Bacillus subtilis sodA Superoxide dismutase [Mn] [P54375]

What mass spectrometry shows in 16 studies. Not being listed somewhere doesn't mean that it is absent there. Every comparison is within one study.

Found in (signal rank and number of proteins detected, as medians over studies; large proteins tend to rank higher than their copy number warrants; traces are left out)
spores and germinating cells; rank 25 of 1500 (1 study)
spores; rank 33 of 1500 (2 studies, 10 to 56)
pellicle biofilm; rank 60 of 2500 (1 study)
cultured cells; rank 110 of 1600 (9 studies, middle half 57 to 120)
endospores; rank 70 of 140 (1 study)

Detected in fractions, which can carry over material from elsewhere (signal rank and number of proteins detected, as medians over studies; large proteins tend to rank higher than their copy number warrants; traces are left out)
cultured cells, soluble fraction; rank 23 of 1700 (1 study)
cultured cells, cytosol; rank 42 of 930 (2 studies, 32 to 51)

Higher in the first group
Bacillus subtilis PY79 wild-type cells | 3% ethanol (60 min) vs untreated | 5.1× (n=3)
Bacillus subtilis PY79 cells with clean deletion of rsbRA-rsbS and all other stressosome components | 3% ethanol (60 min) vs untreated, in stressosome deletion strain | 4.4× (n=3)
Bacillus subtilis PY79 cells with stop codons in rsbRA and rsbS and deletion of other stressosome components | 3% ethanol (60 min) vs untreated, in rsbRA/rsbS stop-codon strain | 4.9× (n=3)
Bacillus subtilis cultures grown in LB medium at 37 °C | 60 min at 54 °C vs before heat shock, wild type | 4× (n=3)
Bacillus subtilis 168 cells grown in LB | transition phase vs late exponential phase, ymcA deletion | 1.8× (n=4)
Bacillus subtilis 168 cells grown in LB | transition phase vs late exponential phase, (p)ppGpp0 mutant | 2.4× (n=4)
Bacillus subtilis 168 cells grown in LB | transition phase vs late exponential phase, (p)ppGpp0 ymcA double mutant | 1.6× (n=4)